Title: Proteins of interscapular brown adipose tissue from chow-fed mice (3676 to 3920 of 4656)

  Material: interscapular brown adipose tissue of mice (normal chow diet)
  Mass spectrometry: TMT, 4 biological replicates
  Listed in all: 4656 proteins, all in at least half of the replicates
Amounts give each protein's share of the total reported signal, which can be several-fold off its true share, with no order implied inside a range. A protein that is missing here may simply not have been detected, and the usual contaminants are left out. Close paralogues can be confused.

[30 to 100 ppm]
gene	description
2700089E24Rik	E9Q3K4_MOUSE Protein 2700089E24Rik
Afap1l2	Actin filament-associated protein 1-like 2
Akt1	RAC-alpha serine/threonine-protein kinase
Akt1s1	Proline-rich AKT1 substrate 1
Ampd1	AMP deaminase 1
Apom	Apolipoprotein M
Asap2	Arf-GAP with SH3 domain, ANK repeat and PH domain-containing protein 2
Aspscr1	Tether containing UBX domain for GLUT4
Atp7a	Copper-transporting ATPase 1
B3gat3	Galactosylgalactosylxylosylprotein 3-beta-glucuronosyltransferase 3
Bcl2l1	Bcl-2-like protein 1
Bola2	BolA-like protein 2
C4bpa	C4b-binding protein
Ca8	Carbonic anhydrase-related protein
Caskin2	Caskin-2
Cbx4	E3 SUMO-protein ligase CBX4
Cd34	Hematopoietic progenitor cell antigen CD34
Cdc42	Cell division control protein 42 homolog
Cetn3	Centrin-3
Chmp2b	Charged multivesicular body protein 2b
Chmp7	Charged multivesicular body protein 7
Cnot4	CCR4-NOT transcription complex subunit 4
Commd5	COMM domain-containing protein 5
Comtd1	Catechol O-methyltransferase domain-containing protein 1
Coq2	4-hydroxybenzoate polyprenyltransferase, mitochondrial
Cpsf1	Cleavage and polyadenylation specificity factor subunit 1
Dad1	Dolichyl-diphosphooligosaccharide--protein glycosyltransferase subunit DAD1
Ddhd1	E9QQ38_MOUSE Phospholipase DDHD1
Ddx56	Probable ATP-dependent RNA helicase DDX56
Dhrsx	Polyprenol dehydrogenase
Dhx38	Q80X98_MOUSE DEAH (Asp-Glu-Ala-His) box polypeptide 38
Dhx8	ATP-dependent RNA helicase DHX8
Dnajc3	DnaJ homolog subfamily C member 3
Dph7	Diphthine methyltransferase
Eif2ak2	Interferon-induced, double-stranded RNA-activated protein kinase
Enah	Protein enabled homolog
Endod1	Endonuclease domain-containing 1 protein
Ensa	Alpha-endosulfine
Eps8	Epidermal growth factor receptor kinase substrate 8
Ercc4	DNA repair endonuclease XPF
Exosc1	Exosome complex component CSL4
Extl3	Exostosin-like 3
Fbln5	Fibulin-5
Fdx2	Ferredoxin-2, mitochondrial
Fgd4	FYVE, RhoGEF and PH domain-containing protein 4
Fgfr1op2	FGFR1 oncogene partner 2 homolog
Fut8	Alpha-(1,6)-fucosyltransferase
Ggh	Gamma-glutamyl hydrolase
Gipc1	PDZ domain-containing protein GIPC1
Glb1	Beta-galactosidase
Glrx	Glutaredoxin-1
Gorasp2	Golgi reassembly-stacking protein 2
Gsk3b	Glycogen synthase kinase-3 beta
Gtpbp3	5-taurinomethyluridine-[tRNA] synthase subunit GTPB3, mitochondrial
Gtpbp8	GTP-binding protein 8
Hikeshi	Protein Hikeshi
Hmox1	Heme oxygenase 1
Hypk	Huntingtin-interacting protein K
Ikbkb	Inhibitor of nuclear factor kappa-B kinase subunit beta
Inpp4a	Inositol polyphosphate-4-phosphatase type I A
Itgam	E9Q5K8_MOUSE Integrin alpha-M
Itpa	Inosine triphosphate pyrophosphatase
Khdrbs3	KH domain-containing, RNA-binding, signal transduction-associated protein 3
Ksr1	Kinase suppressor of Ras 1
Lemd2	LEM domain-containing protein 2
Lgals9	Galectin-9
Lrrc40	Leucine-rich repeat-containing protein 40
Man2b1	Lysosomal alpha-mannosidase
Manf	Mesencephalic astrocyte-derived neurotrophic factor
Mat2b	Methionine adenosyltransferase 2 subunit beta
Mbl1	Mannose-binding protein A
Mif	Macrophage migration inhibitory factor
Mocos	Molybdenum cofactor sulfurase
Mrpl10	Large ribosomal subunit protein uL10m
Mrpl14	Large ribosomal subunit protein uL14m
Mrpl2	Large ribosomal subunit protein uL2m
Myoz1	Myozenin-1
Nagk	N-acetyl-D-glucosamine kinase
Napepld	N-acyl-phosphatidylethanolamine-hydrolyzing phospholipase D
Ncoa3	Nuclear receptor coactivator 3
Ndufa3	NADH dehydrogenase [ubiquinone] 1 alpha subcomplex subunit 3
Ngp	Neutrophilic granule protein
Noa1	Nitric oxide-associated protein 1
Nrap	Nebulin-related-anchoring protein
Nras	GTPase NRas
Nufip2	FMR1-interacting protein NUFIP2
Otud7b	OTU domain-containing protein 7B
Paat	ATPase PAAT
Padi2	Protein-arginine deiminase type-2
Paxx	Protein PAXX
Pbxip1	Pre-B-cell leukemia transcription factor-interacting protein 1
Pcbd1	Pterin-4-alpha-carbinolamine dehydratase
Pdcd10	Programmed cell death protein 10
Pdcd4	Programmed cell death protein 4
Pecr	Peroxisomal trans-2-enoyl-CoA reductase
Pelo	Protein pelota homolog
Pex11a	Peroxisomal membrane protein 11A
Pgrmc1	Membrane-associated progesterone receptor component 1
Phf8	Histone lysine demethylase PHF8
Pi4k2a	Phosphatidylinositol 4-kinase type 2-alpha
Pik3ca	Phosphatidylinositol 4,5-bisphosphate 3-kinase catalytic subunit alpha isoform
Pik3r4	Phosphoinositide 3-kinase regulatory subunit 4
Pip4p1	Type 1 phosphatidylinositol 4,5-bisphosphate 4-phosphatase
Pitpnm2	Membrane-associated phosphatidylinositol transfer protein 2
Pla2g15	Lysosomal phospholipase A and acyltransferase
Pla2g6	85/88 kDa calcium-independent phospholipase A2
Plgrkt	Plasminogen receptor (KT)
Plxnd1	Plexin-D1
Ppic	Peptidyl-prolyl cis-trans isomerase C
Prkaa2	5'-AMP-activated protein kinase catalytic subunit alpha-2
Prkcd	Protein kinase C delta type
Prkch	Protein kinase C eta type
Prmt9	Protein arginine N-methyltransferase 9
Prpf18	Pre-mRNA-splicing factor 18
Ptbp1	Polypyrimidine tract-binding protein 1
Ptprb	Receptor-type tyrosine-protein phosphatase beta
Pyroxd1	Pyridine nucleotide-disulfide oxidoreductase domain-containing protein 1
Rab11fip5	Rab11 family-interacting protein 5
Rab21	Ras-related protein Rab-21
Rabgap1	Rab GTPase-activating protein 1
Rasa3	Ras GTPase-activating protein 3
Rbfox2	RNA binding protein fox-1 homolog 2
Rbm12	RNA-binding protein 12
Rbm15	RNA-binding protein 15
Rcbtb2	RCC1 and BTB domain-containing protein 2
Rgl1	Ral guanine nucleotide dissociation stimulator-like 1
Rnf14	E3 ubiquitin-protein ligase RNF14
Rnf214	RING finger protein 214
Rnf31	E3 ubiquitin-protein ligase RNF31
Rnps1	RNA-binding protein with serine-rich domain 1
Rps14	Small ribosomal subunit protein uS11
Rpusd3	Mitochondrial mRNA pseudouridine synthase Rpusd3
Rreb1	Ras-responsive element-binding protein 1
Rxra	Retinoic acid receptor RXR-alpha
Rxrb	Retinoic acid receptor RXR-beta
Scn7a	Sodium channel protein type 7 subunit alpha
Shc1	SHC-transforming protein 1
Smarcb1	SWI/SNF-related matrix-associated actin-dependent regulator of chromatin subfamily B member 1
Snx18	Sorting nexin-18
Sorl1	Sortilin-related receptor
Sparcl1	SPARC-like protein 1
Spcs1	Signal peptidase complex subunit 1
Spen	Msx2-interacting protein
Spg11	Spatacsin
Spg21	Maspardin
Spryd7	SPRY domain-containing protein 7
Srgap2	SLIT-ROBO Rho GTPase-activating protein 2
Srl	Sarcalumenin
Ssrp1	FACT complex subunit SSRP1
Svep1	Sushi, von Willebrand factor type A, EGF and pentraxin domain-containing protein 1
Tcerg1	Transcription elongation regulator 1
Thada	tRNA (32-2'-O)-methyltransferase regulator THADA
Tle1	Transducin-like enhancer protein 1
Tlr3	Toll-like receptor 3
Tmcc3	Transmembrane and coiled-coil domain protein 3
Tmed7	D3YZZ5_MOUSE Protein Tmed7
Tmem126a	Transmembrane protein 126A
Tmem165	Putative divalent cation/proton antiporter TMEM165
Tmem214	Transmembrane protein 214
Tmpo	Lamina-associated polypeptide 2, isoforms beta/delta/epsilon/gamma
Tpp1	Tripeptidyl-peptidase 1
Traf2	TNF receptor-associated factor 2
Trdn	Triadin
Trim67	Tripartite motif-containing protein 67
Ttc1	Tetratricopeptide repeat protein 1
Tubgcp2	Gamma-tubulin complex component 2
Tubgcp3	Gamma-tubulin complex component 3
Ube3c	Ubiquitin-protein ligase E3C
Ubqln2	Ubiquilin-2
Uqcc2	Ubiquinol-cytochrome c reductase complex assembly factor 2
Uqcc4	Ubiquinol-cytochrome c reductase complex assembly factor 4
Usf2	Upstream stimulatory factor 2
Usp40	Ubiquitin carboxyl-terminal hydrolase 40
Vat1	Synaptic vesicle membrane protein VAT-1 homolog
Vps13b	Intermembrane lipid transfer protein VPS13B
Vps26c	Vacuolar protein sorting-associated protein 26C
Wdfy3	WD repeat and FYVE domain-containing protein 3
Wdr26	WD repeat-containing protein 26
Wdr46	WD repeat-containing protein 46
Wdr59	GATOR2 complex protein WDR59
Wdr73	Integrator complex assembly factor WDR73
Xiap	E3 ubiquitin-protein ligase XIAP
Xirp1	Xin actin-binding repeat-containing protein 1
Ykt6	Synaptobrevin homolog YKT6
Zbtb20	Zinc finger and BTB domain-containing protein 20
Zfyve19	Abscission/NoCut checkpoint regulator
Zfyve26	Zinc finger FYVE domain-containing protein 26
Zhx2	Zinc fingers and homeoboxes protein 2

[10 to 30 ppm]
gene	description
Aarsd1	Alanyl-tRNA editing protein Aarsd1
Abcb6	ATP-binding cassette sub-family B member 6
Apoc3	Apolipoprotein C-III
Arpp19	cAMP-regulated phosphoprotein 19
Bche	Cholinesterase
Cc2d1a	Coiled-coil and C2 domain-containing protein 1A
Cep135	Centrosomal protein of 135 kDa
Chmp1b1	Charged multivesicular body protein 1B1
Chmp6	Charged multivesicular body protein 6
Ckmt2	Creatine kinase S-type, mitochondrial
Csnk2b	Casein kinase II subunit beta
Dpp7	Dipeptidyl peptidase 2
Extl2	Exostosin-like 2
Fam185a	Protein FAM185A
Fam98c	D3YXS7_MOUSE Protein Fam98c
Fhl3	Four and a half LIM domains protein 3
Fmnl3	Formin-like protein 3
Gbp9	Q8BTS3_MOUSE Guanylate-binding protein 9
Gja1	Gap junction alpha-1 protein
Gnai3	Guanine nucleotide-binding protein G(i) subunit alpha-3
Gpt2	Alanine aminotransferase 2
Grtp1	Growth hormone-regulated TBC protein 1
Gtf2b	Transcription initiation factor IIB
Hscb	Iron-sulfur cluster co-chaperone protein HscB
Ipo8	Importin-8
Irag1	Inositol 1,4,5-triphosphate receptor associated 1
Itgb3	Integrin beta-3
Itgb4	Integrin beta-4
Kiaa1671	Uncharacterized protein KIAA1671
Mapkapk3	MAP kinase-activated protein kinase 3
Msr1	Macrophage scavenger receptor types I and II
Mtus1	Microtubule-associated tumor suppressor 1 homolog
Mtx3	D3YTP3_MOUSE Protein Mtx3
Myd88	Myeloid differentiation primary response protein MyD88
Ncoa7	Nuclear receptor coactivator 7
Necap2	Adaptin ear-binding coat-associated protein 2
Nt5c3b	7-methylguanosine phosphate-specific 5'-nucleotidase
Nup35	Nucleoporin NUP35
Parp12	Protein mono-ADP-ribosyltransferase PARP12
Poglut3	Protein O-glucosyltransferase 3
Ptcd2	Pentatricopeptide repeat-containing protein 2, mitochondrial
Rbm3	RNA-binding protein 3
Robo4	Roundabout homolog 4
Rragb	Ras-related GTP-binding protein B
Smpdl3a	Cyclic GMP-AMP phosphodiesterase SMPDL3A
Sumf2	Inactive C-alpha-formylglycine-generating enzyme 2
Tnnc2	Troponin C, skeletal muscle
Trappc13	Trafficking protein particle complex subunit 13
Tsen34	tRNA-splicing endonuclease subunit Sen34
Uap1l1	UDP-N-acetylhexosamine pyrophosphorylase-like protein 1
Uba7	Ubiquitin-like modifier-activating enzyme 7
Ube2v2	Ubiquitin-conjugating enzyme E2 variant 2
Ube4a	Ubiquitin conjugation factor E4 A
Ubp1	Upstream-binding protein 1
Wdfy2	WD repeat and FYVE domain-containing protein 2
Xrcc5	X-ray repair cross-complementing protein 5
Zfp36l2	mRNA decay activator protein ZFP36L2